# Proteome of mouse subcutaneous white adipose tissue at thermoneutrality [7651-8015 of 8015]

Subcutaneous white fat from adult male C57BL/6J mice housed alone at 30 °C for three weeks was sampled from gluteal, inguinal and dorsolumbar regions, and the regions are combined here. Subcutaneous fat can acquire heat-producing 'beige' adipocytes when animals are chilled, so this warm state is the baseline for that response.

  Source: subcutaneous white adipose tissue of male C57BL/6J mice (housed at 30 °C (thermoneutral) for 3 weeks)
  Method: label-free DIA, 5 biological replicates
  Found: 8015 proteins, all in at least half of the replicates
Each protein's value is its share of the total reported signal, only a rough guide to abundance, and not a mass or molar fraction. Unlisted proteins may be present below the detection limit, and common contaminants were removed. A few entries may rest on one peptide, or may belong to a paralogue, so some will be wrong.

| gene | amount (ppm) |
| --- | --- |
| Rnd3 | 1.4 |
| Noa1 | 1.4 |
| Pnkd | 1.4 |
| Rnf146 | 1.4 |
| Sphk1 | 1.4 |
| Med13 | 1.4 |
| Hmbox1 | 1.4 |
| Tgs1 | 1.4 |
| Parp2 | 1.4 |
| Ercc1 | 1.4 |
| Cebpz | 1.4 |
| Heatr6 | 1.4 |
| Crybg3 | 1.4 |
| Znf703/Znf503 | 1.4 |
| Casq2 | 1.4 |
| Urb1 | 1.4 |
| Prdm16 | 1.4 |
| Irag1 | 1.3 |
| Myo5b/Myo5a | 1.3 |
| Gkap1 | 1.3 |
| Ddx59 | 1.3 |
| Abcg3 | 1.3 |
| Notch1 | 1.3 |
| Herpud1 | 1.3 |
| Uqcc5 | 1.3 |
| Gzmc | 1.3 |
| Prmt7 | 1.3 |
| Kel | 1.3 |
| Cntnap1 | 1.3 |
| Nin | 1.3 |
| Dicer1 | 1.3 |
| Cyp2s1 | 1.3 |
| Slamf6 | 1.3 |
| Znf451 | 1.3 |
| Atm | 1.3 |
| Pdpn | 1.3 |
| Tmem168 | 1.3 |
| Amdhd1 | 1.3 |
| Loxl3 | 1.3 |
| Pbx1 | 1.3 |
| Cwf19l2 | 1.3 |
| Elmo3 | 1.3 |
| Kctd8 | 1.3 |
| Mospd3 | 1.3 |
| Gtpbp6 | 1.3 |
| Adat3 | 1.3 |
| Polrmt | 1.3 |
| Dcp2 | 1.3 |
| Spice1 | 1.3 |
| Mad2l1bp | 1.3 |
| Hmg20b | 1.3 |
| Chd1l | 1.3 |
| Usp18 | 1.3 |
| Camkmt | 1.3 |
| Trmt61a | 1.3 |
| Crls1 | 1.3 |
| Prmt6 | 1.3 |
| Hic1 | 1.3 |
| Jkamp | 1.3 |
| Prkch | 1.3 |
| Utp11 | 1.3 |
| Med21 | 1.3 |
| Utp25 | 1.3 |
| Uxs1 | 1.3 |
| Mcoln3 | 1.2 |
| Mtfr1 | 1.2 |
| Pus7l | 1.2 |
| Pabir1 | 1.2 |
| Pde4a | 1.2 |
| Plekha3 | 1.2 |
| Cdan1 | 1.2 |
| Plekhh3 | 1.2 |
| Neil1 | 1.2 |
| Q8BGC1 | 1.2 |
| Trmt44 | 1.2 |
| Trub1 | 1.2 |
| Sos2 | 1.2 |
| Jade2 | 1.2 |
| Polr1f | 1.2 |
| Nat9 | 1.2 |
| Ptpn14 | 1.2 |
| Tada3 | 1.2 |
| Micall2/Micall1 | 1.2 |
| Slc48a1 | 1.2 |
| Rbfa | 1.2 |
| Slc7a10 | 1.2 |
| Shb | 1.2 |
| Gramd1b | 1.2 |
| Slc39a14 | 1.2 |
| Cmss1 | 1.2 |
| Meis1 | 1.2 |
| Cttnbp2 | 1.2 |
| Slc11a2 | 1.2 |
| Jmjd6 | 1.2 |
| Nav1 | 1.2 |
| Ptpn22 | 1.2 |
| Zyg11b | 1.2 |
| Evi5 | 1.2 |
| Fam241b | 1.2 |
| Ift46 | 1.2 |
| Obp1b | 1.2 |
| Q9D9H8 | 1.2 |
| Magi1 | 1.2 |
| Wdr83 | 1.2 |
| Smc5 | 1.2 |
| Cntrl | 1.2 |
| LRWD1 | 1.2 |
| Lrrk1 | 1.2 |
| Gpr89 | 1.1 |
| Dhx40 | 1.1 |
| B9d2 | 1.1 |
| Rnf34 | 1.1 |
| Leprot | 1.1 |
| Med28 | 1.1 |
| Card9 | 1.1 |
| Usp38 | 1.1 |
| Hps3 | 1.1 |
| Wdr35 | 1.1 |
| Eif2ak3 | 1.1 |
| Mvb12a | 1.1 |
| Taf11 | 1.1 |
| Perm1 | 1.1 |
| Dusp14 | 1.1 |
| Dnajc21 | 1.1 |
| Trip13 | 1.1 |
| Mau2 | 1.1 |
| Hivep2 | 1.1 |
| Ormdl2 | 1.1 |
| Mapk7 | 1.1 |
| Cdc42ep5 | 1.1 |
| Stfa1 | 1.1 |
| Rnase6 | 1.1 |
| Dmkn | 1.1 |
| Jmy | 1.1 |
| Irf6 | 1.1 |
| Ltbr | 1.1 |
| Zfyve27 | 1.1 |
| Wdr90 | 1.1 |
| Esr1 | 1.1 |
| Polr1e | 1 |
| Ap4e1 | 1 |
| Rhbdf2 | 1 |
| Col7a1 | 1 |
| Epm2a | 1 |
| Xrcc4 | 1 |
| Osr2 | 1 |
| Tlr2 | 1 |
| Zfand5/Zfand6 | 1 |
| Nfrkb | 1 |
| Suz12 | 1 |
| Foxn3 | 1 |
| Gimap6 | 1 |
| Tnfrsf1a | 1 |
| Dhx34 | 1 |
| Cyp2c50 | 1 |
| Zcchc17 | 1 |
| Slc30a6 | 1 |
| Prr15 | 1 |
| Arvcf | 1 |
| Atg101 | 1 |
| Lztr1 | 0.99 |
| Wdr54 | 0.99 |
| Pparg | 0.98 |
| Znf316 | 0.98 |
| Lrrc14 | 0.98 |
| Dhrs13 | 0.98 |
| Higd2a | 0.97 |
| Adprhl1 | 0.97 |
| Gdap1l1 | 0.97 |
| Rpusd3 | 0.96 |
| Pknox1 | 0.95 |
| Cep41 | 0.95 |
| Pomt2 | 0.95 |
| TCAIM | 0.95 |
| Ift27 | 0.95 |
| Rab19 | 0.95 |
| Znf8 | 0.94 |
| Igsf6 | 0.94 |
| Pnpla7 | 0.94 |
| Ogfrl1 | 0.94 |
| Mt1 | 0.94 |
| Slc31a1 | 0.94 |
| Slc7a8 | 0.93 |
| Shroom2/Shroom4/Shroom3 | 0.92 |
| Atrn | 0.92 |
| Clock | 0.92 |
| Rp1 | 0.92 |
| Dalrd3 | 0.91 |
| Ybx2 | 0.91 |
| Mettl2 | 0.91 |
| Gtpbp10 | 0.91 |
| Brd1 | 0.9 |
| Cdadc1 | 0.9 |
| Shfl | 0.9 |
| Tmem62 | 0.9 |
| Pop7 | 0.9 |
| Tceal5 | 0.9 |
| Stradb | 0.9 |
| Cyp1a1/Cyp1a2 | 0.89 |
| Tmem9 | 0.89 |
| Abl2 | 0.89 |
| Ppp1r16a | 0.89 |
| Abt1 | 0.88 |
| Hsd17b2 | 0.88 |
| Trmt11 | 0.88 |
| Rap1gap2 | 0.88 |
| Slc2a6 | 0.87 |
| Mtfmt | 0.87 |
| Hira | 0.87 |
| Plin5 | 0.87 |
| Tmem219 | 0.87 |
| Cd276 | 0.85 |
| Baz1a | 0.85 |
| Lrrk2 | 0.84 |
| Setx | 0.83 |
| Raver2 | 0.83 |
| Fam219a | 0.83 |
| Trmt1l | 0.83 |
| Setdb2 | 0.81 |
| Usp16 | 0.81 |
| Qpct | 0.8 |
| Csnk1g3 | 0.79 |
| Bloc1s6 | 0.79 |
| Cyp2u1 | 0.79 |
| Chml | 0.79 |
| Dhx57 | 0.79 |
| Ccdc136 | 0.78 |
| Usp30 | 0.78 |
| Zkscan3 | 0.78 |
| Ube2q2 | 0.78 |
| Ogfod2 | 0.77 |
| Rasgrf1 | 0.77 |
| Pigl | 0.77 |
| Sult4a1 | 0.77 |
| Ceacam2 | 0.77 |
| Sde2 | 0.77 |
| Rnpepl1 | 0.77 |
| Ercc4 | 0.77 |
| Acd | 0.76 |
| Eral1 | 0.76 |
| Telo2 | 0.76 |
| Manea | 0.75 |
| Hdac8 | 0.75 |
| Zfp62 | 0.75 |
| Znf146 | 0.74 |
| Dchs1 | 0.74 |
| Ccn5 | 0.74 |
| Mphosph8 | 0.73 |
| Rnpc3 | 0.72 |
| Slc30a5 | 0.72 |
| Gins3 | 0.71 |
| Prg3 | 0.71 |
| Ip6k1 | 0.7 |
| Cspp1 | 0.7 |
| Vma12 | 0.7 |
| Znf280c | 0.7 |
| Hsd3b5 | 0.69 |
| Asb2 | 0.69 |
| Fam185a | 0.68 |
| Bmal1 | 0.68 |
| Trim35 | 0.68 |
| Cln3 | 0.67 |
| Gpr183 | 0.67 |
| Tlk2 | 0.67 |
| Pde5a | 0.66 |
| Colec11 | 0.66 |
| Fgfrl1 | 0.66 |
| Atg13 | 0.65 |
| Slc22a27 | 0.65 |
| Rit1 | 0.65 |
| Q0VG49 | 0.65 |
| Usp12 | 0.64 |
| Eapp | 0.64 |
| Cdc27 | 0.64 |
| Fam53b | 0.63 |
| Agtpbp1 | 0.63 |
| Bmp1 | 0.63 |
| Inpp5e | 0.62 |
| Rif1 | 0.62 |
| Marchf6 | 0.62 |
| Zcrb1 | 0.61 |
| Trhde | 0.61 |
| Cyp3a13 | 0.61 |
| Prim1 | 0.61 |
| Reep1 | 0.59 |
| Cptp | 0.58 |
| Trpv4 | 0.58 |
| Xlr3c | 0.57 |
| Arhgap28 | 0.56 |
| Dgkq | 0.56 |
| Hmgn1 | 0.53 |
| Stum | 0.53 |
| Crispld2 | 0.52 |
| Dync2li1 | 0.52 |
| Htra3 | 0.52 |
| Crebbp | 0.52 |
| Vangl1 | 0.51 |
| Chrdl1 | 0.5 |
| Llgl2 | 0.5 |
| R3hcc1 | 0.49 |
| Aplf | 0.49 |
| Nsmce2 | 0.48 |
| Rnf121 | 0.47 |
| Ppan | 0.47 |
| Smarcad1 | 0.47 |
| Foxred2 | 0.47 |
| Alg6 | 0.47 |
| Lyrm9 | 0.46 |
| Tyk2 | 0.45 |
| Apof | 0.43 |
| Lrrc32 | 0.43 |
| Wdr6 | 0.42 |
| Tpbg | 0.42 |
| Mt2 | 0.41 |
| Ahsp | 0.41 |
| Znf280d | 0.4 |
| Tmem141 | 0.4 |
| Psd3 | 0.4 |
| Gckr | 0.39 |
| Ddx28 | 0.39 |
| Rdh12 | 0.38 |
| Siglec12 | 0.38 |
| Ptpn13 | 0.37 |
| Ptn | 0.35 |
| Trim42 | 0.35 |
| Nrde2 | 0.35 |
| Asb13 | 0.35 |
| Pclo | 0.34 |
| Epb41l4b | 0.34 |
| Herpud2 | 0.33 |
| CEFIP | 0.33 |
| Itpkc | 0.33 |
| Nupr1 | 0.33 |
| Rsrc1 | 0.32 |
| Zscan26 | 0.32 |
| Cep120 | 0.32 |
| Ddx49 | 0.31 |
| Bbs5 | 0.31 |
| Ugt2a1/Ugt2a3 | 0.3 |
| Acp7 | 0.3 |
| Syde1 | 0.29 |
| Lpcat4 | 0.28 |
| Tpst1 | 0.28 |
| Kat5 | 0.28 |
| Notch3 | 0.28 |
| Vsig8 | 0.27 |
| Flrt3 | 0.26 |
| Rreb1 | 0.25 |
| Art1 | 0.25 |
| Tmem102 | 0.25 |
| Cep20 | 0.24 |
| Tti2 | 0.24 |
| Tfb2m | 0.24 |
| Gpr108 | 0.23 |
| Plekha7 | 0.23 |
| Fbxo25 | 0.22 |
| Cyp2c37 | 0.2 |
| Ly6h | 0.19 |
| Btbd1 | 0.18 |
| Dop1a | 0.18 |
| Ctf1 | 0.17 |
| Ackr3 | 0.16 |
| Mindy4 | 0.14 |
| Nrip1 | 0.11 |
| Cfap410 | 0.079 |